# Phosphopentomutase (PGM2) in Homo sapiens [Q96G03] (entries 1 to 274 of 1096)

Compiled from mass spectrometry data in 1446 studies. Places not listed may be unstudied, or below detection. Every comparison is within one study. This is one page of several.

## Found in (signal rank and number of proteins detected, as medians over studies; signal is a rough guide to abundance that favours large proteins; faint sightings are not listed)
- retina	rank 85 of 4100 (2 studies, 54 to 120)
- intermediate monocytes	rank 130 of 4100 (1 study)
- CD4+CCR6+ T cells	rank 160 of 5000 (1 study)
- naive T cells	rank 180 of 5400 (1 study)
- peripheral blood mononuclear cells	rank 190 of 5900 (5 studies, 110 to 660)
- urothelial tumor cells	rank 160 of 3700 (1 study)
- memory T cells	rank 200 of 5500 (1 study)
- urothelial tumoroids	rank 200 of 3800 (1 study)
- THP-1 macrophages (Homo sapiens with Vaccinia virus)	rank 280 of 7200 (1 study)
- adipose tissue mast cells	rank 190 of 3000 (1 study)
- SEM cells	rank 320 of 8100 (1 study)
- peripheral blood leukocytes	rank 230 of 4100 (1 study)
- organotypic epidermis	rank 300 of 6700 (1 study)
- naive B cells	rank 210 of 3300 (2 studies, 180 to 240)
- GSC456 glioblastoma stem cells	rank 320 of 7000 (1 study)
- umbilical cord blood	rank 190 of 2200 (1 study)
- cerebral thrombus	rank 92 of 530 (1 study)
- iPSC-derived neural stem cells	rank 160 of 1500 (1 study)
- iPSC-derived neural stem cells (Homo sapiens with Zika virus)	rank 160 of 1500 (1 study)
- B cells	rank 230 of 2900 (3 studies, 94 to 730)
- PL-21 cells	rank 320 of 5700 (1 study)
- NB4 cells	rank 300 of 4900 (2 studies, 230 to 360)
- skin mast cells	rank 230 of 2900 (1 study)
- neutrophils	rank 240 of 3100 (4 studies, 160 to 370)
- SKM-1 cells	rank 340 of 6000 (1 study)
- tumor-associated macrophages	rank 300 of 4700 (2 studies, 160 to 450)
- blood neutrophils	rank 280 of 3800 (9 studies, middle half 230 to 410)
- NALM-6 cells	rank 420 of 8100 (1 study)
- chronic lymphocytic leukemia cells	rank 280 of 3800 (3 studies, 150 to 410)
- LS180 cells	rank 480 of 11000 (1 study)
- placenta barrier model	rank 400 of 7000 (1 study)
- THP-1 macrophages	rank 300 of 4000 (10 studies, middle half 250 to 430)
- CD34+ hematopoietic stem/progenitor cells	rank 410 of 7000 (1 study)
- U1 cells (Homo sapiens with Human immunodeficiency virus 1)	rank 400 of 6400 (1 study)
- UPMD2 cells	rank 280 of 3200 (1 study)
- cultured breast cell line	rank 420 of 6900 (1 study)
- conventional CD4+ T cells	rank 270 of 3000 (1 study)
- MEL202 R625G-DEG cells	rank 440 of 7900 (1 study)
- mammary epithelial and breast cancer cell lines	rank 330 of 4300 (1 study)
- CD3+ T cells	rank 280 of 3100 (1 study)
- LNCaP AI cells	rank 420 of 6700 (1 study)
- AML blasts	rank 390 of 5800 (2 studies, 320 to 460)
- uterine fluid	rank 250 of 2400 (1 study)
- synovial membrane	rank 430 of 7000 (1 study)
- internal thoracic artery endothelial cells	rank 290 of 3000 (1 study)
- thymus	rank 290 of 3100 (1 study)
- iPSC-derived microglia	rank 370 of 4800 (4 studies, 84 to 570)
- iPSC-derived neural stem cells (Homo sapiens with Dengue virus)	rank 210 of 1500 (1 study)
- SCaBER cells	rank 400 of 5400 (1 study)
- head and neck squamous cell carcinoma tumor	rank 520 of 9200 (1 study)
- MCF7 and T47D cells	rank 470 of 7400 (1 study)
- ME-1 cells	rank 420 of 5800 (1 study)
- cervical squamous cell carcinoma cells	rank 440 of 6300 (1 study)
- EOL-1 cells	rank 430 of 5900 (1 study)
- OCI-AML5 cells	rank 430 of 5900 (1 study)
- CD8+ T cells	rank 290 of 2600 (3 studies, 250 to 980)
- regulatory T cells	rank 320 of 3100 (1 study)
- nasal epithelium ALI culture	rank 370 of 4300 (1 study)
- tumor	rank 450 of 6200 (1 study)
- skin organoid epidermis	rank 480 of 7100 (1 study)
- microglia	rank 490 of 7200 (1 study)
- peripheral blood leukemia cells	rank 440 of 5600 (3 studies, 300 to 590)
- cartilage chondrocytes	rank 320 of 3100 (1 study)
- SNU-C5 cells (Homo sapiens with Escherichia coli)	rank 560 of 9100 (1 study)
- BxPC-3 cells	rank 340 of 3300 (3 studies, 340 to 840)
- Mono-Mac-6 cells	rank 460 of 6000 (1 study)
- articular chondrocytes	rank 520 of 7200 (1 study)
- WM239A cells	rank 520 of 7200 (1 study)
- endothelial cells	rank 400 of 4300 (1 study)
- GP2d cells	rank 480 of 6200 (1 study)
- kidney tubular epithelial cells	rank 590 of 9200 (1 study)
- nasal epithelium ALI culture (Homo sapiens with Severe acute respiratory syndrome coronavirus 2)	rank 410 of 4300 (1 study)
- leukemic stem/progenitor cells	rank 550 of 7800 (1 study)
- prostate cancer organoids	rank 530 of 7100 (1 study)
- HEL92.1.7 cells	rank 480 of 5800 (1 study)
- MM6 cells	rank 490 of 5900 (1 study)
- SNU-C5 cells	rank 570 of 8000 (1 study)
- SET-2 cells	rank 500 of 5900 (1 study)
- NCI-H1568 cells	rank 550 of 7200 (1 study)
- pancreatic neuroendocrine neoplasm	rank 540 of 7000 (1 study)
- epidermis of skin equivalent	rank 400 of 3700 (1 study)
- red blood cells	rank 160 of 620 (6 studies, 83 to 280)
- ovarian clear cell carcinoma cells	rank 510 of 6100 (1 study)
- stratum corneum	rank 390 of 3500 (1 study)
- THP-1 cells (Homo sapiens with Mycobacterium marinum)	rank 370 of 3100 (1 study)
- bone marrow leukemic blasts	rank 310 of 2200 (1 study)
- endometrium	rank 420 of 4000 (1 study)
- monocytes (Homo sapiens with Zika virus)	rank 360 of 2800 (1 study)
- low-density neutrophils	rank 390 of 3200 (1 study)
- urinary bladder	rank 380 of 3100 (2 studies, 170 to 590)
- glomeruli	rank 280 of 1600 (3 studies, 240 to 470)
- mature monocyte-derived dendritic cells (Homo sapiens with human herpesvirus 1)	rank 430 of 3800 (1 study)
- glomerulus	rank 280 of 1600 (6 studies, 180 to 990)
- mature monocyte-derived dendritic cells	rank 430 of 3800 (1 study)
- TEX cells	rank 580 of 6800 (1 study)
- osteosarcoma cells	rank 600 of 7100 (1 study)
- melanoma	rank 610 of 7300 (3 studies, 450 to 940)
- LNCaP cells	rank 510 of 5000 (8 studies, middle half 450 to 640)
- KM12L4a cells	rank 540 of 5600 (1 study)
- mobilized peripheral blood CD34+ cells	rank 660 of 8300 (1 study)
- pleura	rank 540 of 5500 (1 study)
- SIG-M5 cells	rank 560 of 5800 (1 study)
- liver metastasis	rank 610 of 7000 (1 study)
- pancreatic tumor	rank 520 of 5100 (4 studies, 440 to 620)
- Kasumi-1 cells	rank 500 of 4500 (3 studies, 160 to 1500)
- OCI-Ly1 cells	rank 660 of 7900 (1 study)
- macrophages	rank 450 of 3600 (2 studies, 290 to 600)
- monocyte-derived mature dendritic cells (Homo sapiens with Human alphaherpesvirus 1)	rank 460 of 3900 (1 study)
- PLB-985 cells	rank 570 of 5900 (1 study)
- SW1463 cells	rank 690 of 8600 (1 study)
- anus	rank 380 of 2600 (1 study)
- esophagus	rank 440 of 3400 (5 studies, 300 to 1000)
- GAMG cells	rank 630 of 7000 (2 studies, 410 to 840)
- HaCaT cells (Homo sapiens with Human alphaherpesvirus 1)	rank 570 of 5800 (1 study)
- THP-1 cells	rank 500 of 4400 (20 studies, middle half 320 to 660)
- adrenal gland	rank 600 of 6300 (3 studies, 490 to 1200)
- MOLT-4 cells	rank 570 of 5600 (2 studies, 470 to 660)
- olfactory mucosa	rank 440 of 3300 (1 study)
- retinal pigment epithelium	rank 650 of 7100 (1 study)
- colorectal cancer organoids	rank 600 of 6200 (3 studies, 590 to 1000)
- AML cells	rank 590 of 5800 (4 studies, 530 to 860)
- liver endothelial cells	rank 710 of 8400 (1 study)
- HCC827 cells	rank 520 of 4500 (2 studies, 430 to 620)
- brain endothelial cells	rank 720 of 8500 (1 study)
- mammary xenograft tumor (Homo sapiens with Mus musculus)	rank 700 of 8100 (1 study)
- iPSC-derived macrophages	rank 530 of 4500 (4 studies, 350 to 990)
- NCI-H929 cells	rank 730 of 8500 (1 study)
- monocyte-derived mature dendritic cells (Homo sapiens with Human alphaherpesvirus 2)	rank 490 of 3900 (1 study)
- THP-1 cells (Homo sapiens with Semliki Forest virus)	rank 560 of 4900 (1 study)
- kidney endothelial cells	rank 730 of 8500 (1 study)
- mature monocyte-derived dendritic cells (Homo sapiens with human herpesvirus 2)	rank 490 of 3800 (1 study)
- KG-1a cells	rank 620 of 6000 (1 study)
- HL-60 cells	rank 550 of 4600 (6 studies, 410 to 870)
- A375 cells	rank 620 of 5800 (15 studies, middle half 580 to 840)
- peripheral blood AML blasts	rank 610 of 5500 (1 study)
- lung endothelial cells	rank 760 of 8500 (1 study)
- metastatic pancreatic ductal adenocarcinoma tumor	rank 690 of 7000 (1 study)
- SQ20B cells	rank 470 of 3200 (1 study)
- trophectoderm-like cells	rank 770 of 8600 (1 study)
- cardiac endothelial cells	rank 760 of 8400 (1 study)
- A375R cells	rank 620 of 5600 (1 study)
- pericytes	rank 670 of 6500 (1 study)
- monocyte-derived mature dendritic cells	rank 520 of 3900 (1 study)
- skin epidermis	rank 130 of 240 (1 study)
- platelets	rank 470 of 3100 (7 studies, 170 to 940)
- epithelium overlying fibroblastic foci	rank 420 of 2500 (1 study)
- 3D bone model	rank 490 of 3300 (1 study)
- monocytes	rank 460 of 2900 (4 studies, 390 to 570)
- UPMM2 cells	rank 460 of 3000 (1 study)
- blood outgrowth endothelial cells	rank 780 of 8300 (1 study)
- Ramos cells	rank 580 of 4500 (5 studies, 26 to 1200)
- mesangial cells	rank 710 of 6800 (1 study)
- U937 cells	rank 630 of 5400 (6 studies, 220 to 1300)
- vertebra	rank 650 of 5700 (1 study)
- JJN-3 cells	rank 790 of 8400 (1 study)
- dermis	rank 430 of 2500 (2 studies, 210 to 650)
- skin	rank 470 of 2900 (13 studies, middle half 410 to 640)
- PSN1 cells	rank 820 of 8900 (1 study)
- ML-2 cells	rank 660 of 5800 (1 study)
- Jurkat cells	rank 650 of 5600 (19 studies, middle half 550 to 810)
- monocyte-derived macrophages	rank 540 of 3900 (10 studies, middle half 330 to 910)
- 1BR3-hTERT cells	rank 750 of 7400 (1 study)
- patient-derived tumoroids	rank 720 of 6600 (1 study)
- giant cell tumor of bone cells	rank 740 of 7000 (1 study)
- tumor interstitial fluid	rank 330 of 1400 (2 studies, 310 to 340)
- acute myeloid leukemia cells	rank 580 of 4300 (1 study)
- SaOS-2 cells	rank 650 of 5400 (2 studies, 300 to 1000)
- H1299 cells	rank 760 of 7300 (3 studies, 420 to 790)
- OECM-1 cells	rank 730 of 6700 (1 study)
- HEL cells	rank 660 of 5500 (1 study)
- CD34+ bone marrow cells	rank 580 of 4100 (1 study)
- blood	rank 280 of 950 (3 studies, 260 to 330)
- saliva	rank 240 of 740 (11 studies, middle half 210 to 400)
- placenta	rank 360 of 1600 (3 studies, 300 to 580)
- OKF6/TERT1 cells	rank 590 of 4100 (1 study)
- LOUCY cells	rank 550 of 3600 (1 study)
- skin-derived mast cells	rank 590 of 4100 (1 study)
- HT-1080 cells	rank 650 of 5000 (5 studies, 380 to 870)
- nasal mucosa	rank 580 of 4000 (1 study)
- ES-2 cells	rank 650 of 4800 (1 study)
- fibroblasts (Homo sapiens with Human betaherpesvirus 5)	rank 780 of 6900 (1 study)
- cancer cell lines	rank 780 of 6900 (2 studies, 570 to 990)
- monocyte-derived dendritic cells	rank 430 of 2100 (1 study)
- epidermis	rank 430 of 2100 (4 studies, 250 to 610)
- honeycomb cyst airway	rank 560 of 3500 (1 study)
- CD8+ T cell clones	rank 510 of 2800 (1 study)
- luminal progenitor cells	rank 720 of 5800 (1 study)
- dermal interstitial fluid	rank 340 of 1300 (1 study)
- SK-MEL-2 cells	rank 770 of 6600 (1 study)
- bone marrow plasma cells	rank 670 of 4900 (2 studies, 600 to 740)
- nasal secretions	rank 360 of 1400 (1 study)
- KM12C cells	rank 790 of 6800 (1 study)
- sputum	rank 410 of 1800 (3 studies, 360 to 700)
- testis	rank 600 of 3900 (2 studies, 400 to 800)
- spleen	rank 550 of 3200 (1 study)
- colon submucosa/wall	rank 530 of 3000 (1 study)
- MEG-01 cells	rank 830 of 7300 (2 studies, 440 to 1200)
- Panc 10.05 cells	rank 720 of 5500 (1 study)
- brain microvascular endothelial cells	rank 680 of 4900 (5 studies, 610 to 810)
- iPSC-derived retinal pigment epithelium	rank 840 of 7600 (1 study)
- neural retina	rank 280 of 810 (1 study)
- cholangiocytes	rank 840 of 7500 (1 study)
- hTERT RPE-1 cells	rank 830 of 7100 (3 studies, 580 to 1200)
- bone marrow	rank 610 of 3800 (2 studies, 530 to 690)
- breast	rank 640 of 4200 (4 studies, 450 to 1400)
- adrenal medulla	rank 490 of 2400 (1 study)
- aortic endothelial cells	rank 780 of 6100 (2 studies, 600 to 960)
- thyroid gland	rank 630 of 4000 (3 studies, 500 to 660)
- gastric tumor tissue immune cells	rank 400 of 1600 (1 study)
- lentoid bodies	rank 930 of 8700 (1 study)
- Ishikawa cells	rank 730 of 5400 (2 studies, 680 to 780)
- NCI-H292 cells	rank 450 of 2000 (1 study)
- colon mucosa	rank 620 of 3700 (4 studies, 570 to 730)
- tear fluid	rank 520 of 2700 (6 studies, 240 to 750)
- RS4;11 cells	rank 770 of 5800 (1 study)
- 92-1 cells	rank 550 of 2900 (1 study)
- pericytes (Homo sapiens with Human immunodeficiency virus 1 with Severe acute respiratory syndrome coronavirus 2)	rank 820 of 6500 (1 study)
- UT-7 cells	rank 780 of 5900 (1 study)
- iPSC-derived neuronal cells	rank 890 of 7600 (1 study)
- perirhinal cortex	rank 720 of 4900 (1 study)
- naive pluripotent stem cells	rank 670 of 4300 (1 study)
- HEK293A cells	rank 680 of 4400 (1 study)
- ovarian carcinoma	rank 680 of 4400 (1 study)
- induced regulatory T cells	rank 610 of 3500 (1 study)
- OPM-2 cells	rank 930 of 8100 (1 study)
- HAP1 cells	rank 860 of 7000 (12 studies, middle half 580 to 1100)
- KBM-7 cells	rank 900 of 7500 (1 study)
- lymphoma cell lines	rank 990 of 9100 (1 study)
- pancreatic tumor epithelium	rank 580 of 3200 (1 study)
- colorectal adenoma	rank 750 of 5200 (2 studies, 550 to 950)
- reticulocytes	rank 360 of 1200 (1 study)
- SK-MEL-28 cells	rank 1100 of 11000 (1 study)
- Flp-In 293 cells	rank 920 of 7700 (1 study)
- thrombus	rank 440 of 1800 (2 studies, 200 to 680)
- ovarian tumor	rank 910 of 7300 (3 studies, 510 to 930)
- mitral valve	rank 580 of 3000 (1 study)
- pericytes (Homo sapiens with Severe acute respiratory syndrome coronavirus 2)	rank 860 of 6500 (1 study)
- pelvis	rank 790 of 5400 (1 study)
- upper respiratory tract swabs (Homo sapiens with Severe acute respiratory syndrome coronavirus 2)	rank 370 of 1200 (1 study)
- A549 cells (Homo sapiens with Simian adenovirus Y25 with Severe acute respiratory syndrome coronavirus 2)	rank 860 of 6400 (1 study)
- blood platelets	rank 540 of 2600 (4 studies, 380 to 690)
- MRC-5 cells (Homo sapiens with Simian adenovirus Y25 with Severe acute respiratory syndrome coronavirus 2)	rank 830 of 5900 (1 study)
- HUVEC	rank 850 of 6300 (6 studies, 470 to 1700)
- MFM223 and MDA-MB-231 cells	rank 900 of 6900 (1 study)
- RKO cells	rank 780 of 5200 (9 studies, middle half 730 to 920)
- JeKo-1 cells	rank 800 of 5500 (1 study)
- hepatocyte-like cells	rank 620 of 3300 (1 study)
- triple-negative breast cancer cells	rank 520 of 2300 (1 study)
- endothelial colony forming cells	rank 990 of 8300 (1 study)
- KM12SM cells	rank 890 of 6700 (1 study)
- skin tumor	rank 650 of 3500 (2 studies, 330 to 970)
- colon	rank 720 of 4300 (8 studies, middle half 510 to 1000)
- drain fluid	rank 420 of 1500 (1 study)
- K562 cells	rank 850 of 5900 (23 studies, middle half 690 to 1200)
- liver	rank 750 of 4700 (21 studies, middle half 640 to 1200)
- lung tumor	rank 760 of 4700 (5 studies, 360 to 1700)
- A673 cells	rank 850 of 5900 (2 studies, 660 to 1000)
- T-ALL cells	rank 960 of 7500 (1 study)
- MOLM-13 cells	rank 770 of 4800 (4 studies, 370 to 1500)
- granulosa cells	rank 700 of 4000 (4 studies, 590 to 800)
- bone marrow mesenchymal progenitor cells	rank 660 of 3500 (1 study)
- RCC4 cells	rank 890 of 6300 (1 study)
- SCC13 cells	rank 740 of 4400 (1 study)
- medulloblastoma	rank 990 of 7700 (2 studies, 560 to 1400)
- chorionic villi	rank 380 of 1100 (2 studies, 370 to 390)
- prostate	rank 570 of 2500 (3 studies, 300 to 670)
- bone marrow stromal stem cells	rank 690 of 3700 (1 study)
- liver sinusoidal endothelial cells	rank 940 of 6800 (1 study)
- 293T cells (Homo sapiens with Severe acute respiratory syndrome coronavirus 2)	rank 990 of 7600 (1 study)
- aortic valve	rank 700 of 3800 (1 study)
- tonsil	rank 680 of 3600 (2 studies, 480 to 890)
- ocular surface	rank 460 of 1600 (1 study)
- colorectal tumor	rank 730 of 4000 (5 studies, 560 to 1400)
- MRC-5 cells	rank 790 of 4700 (2 studies, 740 to 850)